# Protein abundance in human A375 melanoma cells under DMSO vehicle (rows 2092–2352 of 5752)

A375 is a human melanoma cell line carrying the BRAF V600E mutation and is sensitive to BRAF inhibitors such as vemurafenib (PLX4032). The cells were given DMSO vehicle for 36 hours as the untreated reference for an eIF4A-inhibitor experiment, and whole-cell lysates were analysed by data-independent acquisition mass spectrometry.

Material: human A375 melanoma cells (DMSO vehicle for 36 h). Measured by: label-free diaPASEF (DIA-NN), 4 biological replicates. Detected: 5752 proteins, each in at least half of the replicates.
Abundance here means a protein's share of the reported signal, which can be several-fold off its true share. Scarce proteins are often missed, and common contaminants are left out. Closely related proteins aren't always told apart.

| Rank | Gene | Description | Abundance (ppm) |
| --- | --- | --- | --- |
| 2092 | NCDN | Neurochondrin | 82 |
| 2093 | PCYOX1 | Prenylcysteine oxidase 1 | 82 |
| 2094 | GNL2 | Nucleolar GTP-binding protein 2 | 82 |
| 2095 | HMCES | Abasic site processing protein HMCES | 81 |
| 2096 | CERS2 | Ceramide synthase 2 | 81 |
| 2097 | MRPL47 | Large ribosomal subunit protein uL29m | 81 |
| 2098 | CLPTM1L | Lipid scramblase CLPTM1L | 81 |
| 2099 | DERA | Deoxyribose-phosphate aldolase | 81 |
| 2100 | PEA15 | Astrocytic phosphoprotein PEA-15 | 81 |
| 2101 | PPP1R12A | Protein phosphatase 1 regulatory subunit 12A | 81 |
| 2102 | KIF20B | Kinesin-like protein KIF20B | 81 |
| 2103 | PTDSS1 | Phosphatidylserine synthase 1 | 81 |
| 2104 | PHIP | PH-interacting protein | 81 |
| 2105 | GPATCH4 | G patch domain-containing protein 4 | 81 |
| 2106 | NOC4L | Nucleolar complex protein 4 homolog | 81 |
| 2107 | DHCR7 | 7-dehydrocholesterol reductase | 81 |
| 2108 | FLOT2 | Flotillin-2 | 81 |
| 2109 | NUP35 | Nucleoporin NUP35 | 81 |
| 2110 | NUP153 | Nuclear pore complex protein Nup153 | 81 |
| 2111 | PRKAG1 | 5'-AMP-activated protein kinase subunit gamma-1 | 81 |
| 2112 | RTCA | RNA 3'-terminal phosphate cyclase | 81 |
| 2113 | AMPD2 | AMP deaminase 2 | 81 |
| 2114 | NDUFA10 | NADH dehydrogenase [ubiquinone] 1 alpha subcomplex subunit 10, mitochondrial | 81 |
| 2115 | XPO7 | Exportin-7 | 81 |
| 2116 | CD58 | Lymphocyte function-associated antigen 3 | 80 |
| 2117 | RANBP6 | Ran-binding protein 6 | 80 |
| 2118 | TPD52L1 | Tumor protein D53 | 80 |
| 2119 | SEC16A | Protein transport protein sec16 | 80 |
| 2120 | MRPL15 | Large ribosomal subunit protein uL15m | 80 |
| 2121 | BRAT1 | Integrator complex assembly factor BRAT1 | 80 |
| 2122 | IWS1 | Protein IWS1 homolog | 80 |
| 2123 | SCARB2 | Lysosome membrane protein 2 | 80 |
| 2124 | CYFIP1 | Cytoplasmic FMR1-interacting protein 1 | 80 |
| 2125 | VKORC1L1 | vitamin-K-epoxide reductase (warfarin-sensitive) | 80 |
| 2126 | ARFGAP2 | ADP-ribosylation factor GTPase-activating protein 2 | 80 |
| 2127 | AP3B1 | AP-3 complex subunit beta-1 | 80 |
| 2128 | DNAJC9 | DnaJ homolog subfamily C member 9 | 80 |
| 2129 | QTRT1 | Queuine tRNA-ribosyltransferase catalytic subunit 1 | 80 |
| 2130 | MGME1 | Mitochondrial genome maintenance exonuclease 1 | 80 |
| 2131 | TOMM20 | Mitochondrial import receptor subunit TOM20 homolog | 80 |
| 2132 | CNN2 | Calponin-2 | 80 |
| 2133 | PLIN2 | Perilipin-2 | 79 |
| 2134 | ANKH | Mineralization regulator ANKH | 79 |
| 2135 | GPKOW | G-patch domain and KOW motifs-containing protein | 79 |
| 2136 | CEP170 | Centrosomal protein of 170 kDa | 79 |
| 2137 | MVP | Major vault protein | 79 |
| 2138 | PAK4 | Serine/threonine-protein kinase PAK 4 | 79 |
| 2139 | UBE2L6 | Ubiquitin/ISG15-conjugating enzyme E2 L6 | 79 |
| 2140 | TMX4 | Thioredoxin-related transmembrane protein 4 | 79 |
| 2141 | EED | Polycomb protein EED | 79 |
| 2142 | RLIG1 | RNA ligase 1 | 79 |
| 2143 | PPP1R7 | Protein phosphatase 1 regulatory subunit 7 | 79 |
| 2144 | CNOT3 | CCR4-NOT transcription complex subunit 3 | 79 |
| 2145 | UBE2O | (E3-independent) E2 ubiquitin-conjugating enzyme | 79 |
| 2146 | AQR | RNA helicase aquarius | 79 |
| 2147 | SEC63 | Translocation protein SEC63 homolog | 79 |
| 2148 | EIF2B3 | Translation initiation factor eIF2B subunit gamma | 79 |
| 2149 | DDX31 | ATP-dependent DNA helicase DDX31 | 79 |
| 2150 | TUBGCP2 | Gamma-tubulin complex component 2 | 79 |
| 2151 | GLG1 | Golgi apparatus protein 1 | 79 |
| 2152 | AK6 | Adenylate kinase isoenzyme 6 | 79 |
| 2153 | YKT6 | Synaptobrevin homolog YKT6 | 79 |
| 2154 | PON2 | Paraoxonase | 79 |
| 2155 | NUBP1 | Cytosolic Fe-S cluster assembly factor NUBP1 | 79 |
| 2156 | CPSF3 | Cleavage and polyadenylation specificity factor subunit 3 | 79 |
| 2157 | PTCD3 | Small ribosomal subunit protein mS39 | 79 |
| 2158 | RB1 | Retinoblastoma-associated protein | 79 |
| 2159 | TMEM214 | Transmembrane protein 214 | 79 |
| 2160 | SOD2 | Superoxide dismutase [Mn], mitochondrial | 79 |
| 2161 | SERPINB1 | Leukocyte elastase inhibitor | 79 |
| 2162 | NENF | Neudesin | 79 |
| 2163 | PWP1 | Periodic tryptophan protein 1 homolog | 78 |
| 2164 | NUFIP2 | FMR1-interacting protein NUFIP2 | 78 |
| 2165 | A0ABB0MV19 | Small ribosomal subunit protein bS6m | 78 |
| 2166 | MEPCE | 7SK snRNA methylphosphate capping enzyme | 78 |
| 2167 | C11orf68 | UPF0696 protein C11orf68 | 78 |
| 2168 | ITGA3 | Integrin alpha-3 | 78 |
| 2169 | NCBP3 | Nuclear cap-binding protein subunit 3 | 78 |
| 2170 | ISOC1 | Isochorismatase domain-containing protein 1 | 78 |
| 2171 | INTS3 | Integrator complex subunit 3 | 78 |
| 2172 | MLKL | Mixed lineage kinase domain-like protein | 78 |
| 2173 | CNPY4 | Protein canopy homolog 4 | 78 |
| 2174 | ARID1A | AT-rich interactive domain-containing protein 1A | 78 |
| 2175 | MARS2 | Methionine--tRNA ligase, mitochondrial | 78 |
| 2176 | TAB1 | TGF-beta-activated kinase 1 and MAP3K7-binding protein 1 | 78 |
| 2177 | TMX3 | Protein disulfide-isomerase TMX3 | 78 |
| 2178 | ME1 | NADP-dependent malic enzyme | 78 |
| 2179 | ATP6V1H | V-type proton ATPase subunit H | 78 |
| 2180 | IK | Protein Red | 77 |
| 2181 | PCK2 | Phosphoenolpyruvate carboxykinase [GTP], mitochondrial | 77 |
| 2182 | SHC1 | SHC-transforming protein 1 | 77 |
| 2183 | NDC1 | Nucleoporin NDC1 | 77 |
| 2184 | SPG21 | Maspardin | 77 |
| 2185 | BCAR1 | Breast cancer anti-estrogen resistance protein 1 | 77 |
| 2186 | SCD | Stearoyl-CoA desaturase | 77 |
| 2187 | AP3S1 | AP-3 complex subunit sigma-1 | 77 |
| 2188 | COPG2 | Coatomer subunit gamma-2 | 77 |
| 2189 | MPG | DNA-3-methyladenine glycosylase | 77 |
| 2190 | POLR2C | DNA-directed RNA polymerase II subunit RPB3 | 77 |
| 2191 | UBE2Z | Ubiquitin-conjugating enzyme E2 Z | 77 |
| 2192 | GCLC | Glutamate--cysteine ligase catalytic subunit | 77 |
| 2193 | MRPL37 | Large ribosomal subunit protein mL37 | 77 |
| 2194 | ZNF598 | E3 ubiquitin-protein ligase ZNF598 | 77 |
| 2195 | DUS3L | tRNA-dihydrouridine(47) synthase [NAD(P)(+)]-like | 77 |
| 2196 | CLPTM1 | Putative lipid scramblase CLPTM1 | 77 |
| 2197 | FDXR | NADPH:adrenodoxin oxidoreductase, mitochondrial | 77 |
| 2198 | MACROD1 | ADP-ribose glycohydrolase MACROD1 | 76 |
| 2199 | NDE1 | Nuclear distribution protein nudE homolog 1 | 76 |
| 2200 | RIF1 | Telomere-associated protein RIF1 | 76 |
| 2201 | PPP6R3 | Serine/threonine-protein phosphatase 6 regulatory subunit 3 | 76 |
| 2202 | ALDH2 | Aldehyde dehydrogenase, mitochondrial | 76 |
| 2203 | NCOR2 | Nuclear receptor corepressor 2 | 76 |
| 2204 | UFC1 | Ubiquitin-fold modifier-conjugating enzyme 1 | 76 |
| 2205 | CDK9 | Cyclin-dependent kinase 9 | 76 |
| 2206 | DNM1 | Dynamin-1 | 76 |
| 2207 | NNMT | Nicotinamide N-methyltransferase | 76 |
| 2208 | NDUFV3 | NADH dehydrogenase [ubiquinone] flavoprotein 3, mitochondrial | 76 |
| 2209 | SPTBN2 | Spectrin beta chain, non-erythrocytic 2 | 76 |
| 2210 | STX10 | Syntaxin-10 | 76 |
| 2211 | MKKS | Alternative protein MKKS | 76 |
| 2212 | TARS2 | Threonine--tRNA ligase, mitochondrial | 76 |
| 2213 | CUL2 | Cullin-2 | 76 |
| 2214 | CLK3 | Dual specificity protein kinase CLK3 | 76 |
| 2215 | HSD17B11 | Estradiol 17-beta-dehydrogenase 11 | 76 |
| 2216 | CWF19L1 | CWF19-like protein 1 | 76 |
| 2217 | CDIPT | CDP-diacylglycerol--inositol 3-phosphatidyltransferase | 75 |
| 2218 | FAM136A | Protein FAM136A | 75 |
| 2219 | CKS1B | Cyclin-dependent kinases regulatory subunit 1 | 75 |
| 2220 | NMD3 | 60S ribosomal export protein NMD3 | 75 |
| 2221 | MTCH1 | Mitochondrial carrier homolog 1 | 75 |
| 2222 | PURB | Transcriptional regulator protein Pur-beta | 75 |
| 2223 | COA7 | Cytochrome c oxidase assembly factor 7 | 75 |
| 2224 | USF1 | Upstream stimulatory factor 1 | 75 |
| 2225 | PDLIM4 | PDZ and LIM domain protein 4 | 75 |
| 2226 | SMG1 | Serine/threonine-protein kinase SMG1 | 75 |
| 2227 | MRPL1 | Large ribosomal subunit protein uL1m | 75 |
| 2228 | FAH | Fumarylacetoacetase | 75 |
| 2229 | PCM1 | Pericentriolar material 1 protein | 75 |
| 2230 | MAP2K1 | Dual specificity mitogen-activated protein kinase kinase 1 | 75 |
| 2231 | TRRAP | Transformation/transcription domain-associated protein | 75 |
| 2232 | SLTM | SAFB-like transcription modulator | 75 |
| 2233 | OTUD6B | Deubiquitinase OTUD6B | 75 |
| 2234 | KRI1 | Protein KRI1 homolog | 75 |
| 2235 | CPD | Carboxypeptidase D | 75 |
| 2236 | GFPT2 | Glutamine--fructose-6-phosphate aminotransferase [isomerizing] 2 | 75 |
| 2237 | TTYH3 | Protein tweety homolog 3 | 75 |
| 2238 | PDPR | Pyruvate dehydrogenase phosphatase regulatory subunit, mitochondrial | 75 |
| 2239 | CPT2 | Carnitine O-palmitoyltransferase 2, mitochondrial | 74 |
| 2240 | DIS3L2 | DIS3-like exonuclease 2 | 74 |
| 2241 | TRUB1 | Pseudouridylate synthase TRUB1 | 74 |
| 2242 | NGDN | Neuroguidin | 74 |
| 2243 | ASCC2 | Activating signal cointegrator 1 complex subunit 2 | 74 |
| 2244 | CRIP2 | Cysteine-rich protein 2 | 74 |
| 2245 | PFKL | ATP-dependent 6-phosphofructokinase, liver type | 74 |
| 2246 | KYNU | Kynureninase | 74 |
| 2247 | DHCR24 | Delta(24)-sterol reductase | 74 |
| 2248 | GEMIN4 | Gem-associated protein 4 | 74 |
| 2249 | ARPC5L | Actin-related protein 2/3 complex subunit 5-like protein | 74 |
| 2250 | TOR1A | Torsin-1A | 74 |
| 2251 | POLR2A | DNA-directed RNA polymerase II subunit RPB1 | 74 |
| 2252 | PHC2 | Polyhomeotic-like protein 2 | 74 |
| 2253 | RRP8 | Ribosomal RNA-processing protein 8 | 74 |
| 2254 | ARRB1 | Beta-arrestin-1 | 74 |
| 2255 | TXN2 | Thioredoxin, mitochondrial | 74 |
| 2256 | PPIL4 | Peptidyl-prolyl cis-trans isomerase-like 4 | 74 |
| 2257 | NFKB1 | Nuclear factor NF-kappa-B p105 subunit | 74 |
| 2258 | RRAS2 | Ras-related protein R-Ras2 | 74 |
| 2259 | EXOC1 | Exocyst complex component 1 | 74 |
| 2260 | DPH2 | 2-(3-amino-3-carboxypropyl)histidine synthase subunit 2 | 74 |
| 2261 | ELMO1 | Engulfment and cell motility protein 1 | 74 |
| 2262 | ZC3H4 | Zinc finger CCCH domain-containing protein 4 | 74 |
| 2263 | TFB1M | Dimethyladenosine transferase 1, mitochondrial | 74 |
| 2264 | HIP1 | Huntingtin-interacting protein 1 | 73 |
| 2265 | MORF4L1 | Mortality factor 4-like protein 1 | 73 |
| 2266 | NUCB2 | Nucleobindin-2 | 73 |
| 2267 | MRPS31 | Small ribosomal subunit protein mS31 | 73 |
| 2268 | CCAR1 | Cell division cycle and apoptosis regulator protein 1 | 73 |
| 2269 | SYDE1 | Rho GTPase-activating protein SYDE1 | 73 |
| 2270 | STK4 | Serine/threonine-protein kinase 4 | 73 |
| 2271 | TATDN1 | Deoxyribonuclease TATDN1 | 73 |
| 2272 | MRPL44 | Large ribosomal subunit protein mL44 | 73 |
| 2273 | AHR | Aryl hydrocarbon receptor | 73 |
| 2274 | MRPL50 | Large ribosomal subunit protein mL50 | 73 |
| 2275 | CPNE1 | Copine-1 | 73 |
| 2276 | UBA5 | Ubiquitin-like modifier-activating enzyme 5 | 73 |
| 2277 | SCAF8 | SR-related and CTD-associated factor 8 | 73 |
| 2278 | GLYR1 | Cytokine-like nuclear factor N-PAC | 73 |
| 2279 | ACAA2 | 3-ketoacyl-CoA thiolase, mitochondrial | 73 |
| 2280 | NHP2 | H/ACA ribonucleoprotein complex subunit 2 | 73 |
| 2281 | VPS51 | Vacuolar protein sorting-associated protein 51 homolog | 73 |
| 2282 | TES | Testin | 73 |
| 2283 | MRPS5 | Small ribosomal subunit protein uS5m | 73 |
| 2284 | LEMD3 | Inner nuclear membrane protein Man1 | 73 |
| 2285 | UROD | Uroporphyrinogen decarboxylase | 73 |
| 2286 | LSS | Lanosterol synthase | 73 |
| 2287 | POGZ | Pogo transposable element with ZNF domain | 73 |
| 2288 | PDCL3 | Phosducin-like protein 3 | 73 |
| 2289 | PDLIM5 | PDZ and LIM domain protein 5 | 73 |
| 2290 | IDH3G | Isocitrate dehydrogenase [NAD] subunit gamma, mitochondrial | 73 |
| 2291 | UNC45A | Protein unc-45 homolog A | 72 |
| 2292 | MRPL45 | Large ribosomal subunit protein mL45 | 72 |
| 2293 | MYO18A | Unconventional myosin-XVIIIa | 72 |
| 2294 | IMP4 | U3 small nucleolar ribonucleoprotein protein IMP4 | 72 |
| 2295 | GATAD2B | Transcriptional repressor p66-beta | 72 |
| 2296 | SMARCB1 | SWI/SNF-related matrix-associated actin-dependent regulator of chromatin subfamily B member 1 | 72 |
| 2297 | DHRS11 | Dehydrogenase/reductase SDR family member 11 | 72 |
| 2298 | ATE1 | Arginyl-tRNA--protein transferase 1 | 72 |
| 2299 | ARHGAP17 | Rho GTPase-activating protein 17 | 72 |
| 2300 | DOHH | Deoxyhypusine hydroxylase | 72 |
| 2301 | CNBP | CCHC-type zinc finger nucleic acid binding protein | 72 |
| 2302 | LPCAT1 | Lysophosphatidylcholine acyltransferase 1 | 72 |
| 2303 | PIGS | GPI-anchor transamidase component PIGS | 72 |
| 2304 | OSTF1 | Osteoclast-stimulating factor 1 | 72 |
| 2305 | PGM3 | Phosphoacetylglucosamine mutase | 72 |
| 2306 | SUOX | Sulfite oxidase, mitochondrial | 72 |
| 2307 | LRATD2 | Protein LRATD2 | 72 |
| 2308 | PIGU | GPI-anchor transamidase component PIGU | 72 |
| 2309 | VPS16 | Vacuolar protein sorting-associated protein 16 homolog | 72 |
| 2310 | GTF3C5 | General transcription factor 3C polypeptide 5 | 72 |
| 2311 | VAMP7 | Vesicle-associated membrane protein 7 | 72 |
| 2312 | PTRH2 | Peptidyl-tRNA hydrolase 2, mitochondrial | 72 |
| 2313 | KLC2 | Kinesin light chain 2 | 72 |
| 2314 | UBQLN2 | Ubiquilin-2 | 72 |
| 2315 | MRPL21 | Large ribosomal subunit protein bL21m | 72 |
| 2316 | AHCTF1 | Protein ELYS | 71 |
| 2317 | MRPL23 | Large ribosomal subunit protein uL23m | 71 |
| 2318 | SIN3A | Paired amphipathic helix protein Sin3a | 71 |
| 2319 | SARS2 | Serine--tRNA ligase, mitochondrial | 71 |
| 2320 | UBXN7 | UBX domain-containing protein 7 | 71 |
| 2321 | AAMP | Angio-associated migratory cell protein | 71 |
| 2322 | PLS1 | Plastin-1 | 71 |
| 2323 | DIDO1 | Death-inducer obliterator 1 | 71 |
| 2324 | PRXL2A | Peroxiredoxin-like 2A | 71 |
| 2325 | POLR1D | DNA-directed RNA polymerases I and III subunit RPAC2 | 71 |
| 2326 | RMDN3 | Regulator of microtubule dynamics protein 3 | 71 |
| 2327 | RAD21 | Double-strand-break repair protein rad21 homolog | 71 |
| 2328 | BRD4 | Bromodomain-containing protein 4 | 71 |
| 2329 | NDRG3 | Protein NDRG3 | 71 |
| 2330 | HEXA | Beta-hexosaminidase subunit alpha | 71 |
| 2331 | ZC3H18 | Zinc finger CCCH domain-containing protein 18 | 71 |
| 2332 | MAPK3 | Mitogen-activated protein kinase 3 | 71 |
| 2333 | CROCC | Rootletin | 71 |
| 2334 | SLC25A1 | Tricarboxylate transport protein, mitochondrial | 71 |
| 2335 | PRRC1 | Protein PRRC1 | 71 |
| 2336 | TTC27 | Tetratricopeptide repeat protein 27 | 71 |
| 2337 | RCOR1 | REST corepressor 1 | 70 |
| 2338 | SNAP23 | Synaptosomal-associated protein 23 | 70 |
| 2339 | ZYX | Zyxin | 70 |
| 2340 | SRPK2 | SRSF protein kinase 2 | 70 |
| 2341 | NDUFB5 | NADH dehydrogenase [ubiquinone] 1 beta subcomplex subunit 5, mitochondrial | 70 |
| 2342 | TNKS1BP1 | 182 kDa tankyrase-1-binding protein | 70 |
| 2343 | FBXL18 | F-box/LRR-repeat protein 18 | 70 |
| 2344 | OAS3 | 2'-5'-oligoadenylate synthase 3 | 70 |
| 2345 | TGM2 | Protein-glutamine gamma-glutamyltransferase 2 | 70 |
| 2346 | LENG8 | Leukocyte receptor cluster member 8 | 70 |
| 2347 | PACSIN2 | Protein kinase C and casein kinase substrate in neurons protein 2 | 70 |
| 2348 | NT5C | 5'(3')-deoxyribonucleotidase, cytosolic type | 70 |
| 2349 | ARPC3 | Actin-related protein 2/3 complex subunit 3 | 70 |
| 2350 | MLST8 | Target of rapamycin complex subunit LST8 | 70 |
| 2351 | PEX14 | Peroxisomal membrane protein PEX14 | 70 |
| 2352 | GCLM | Glutamate--cysteine ligase regulatory subunit | 70 |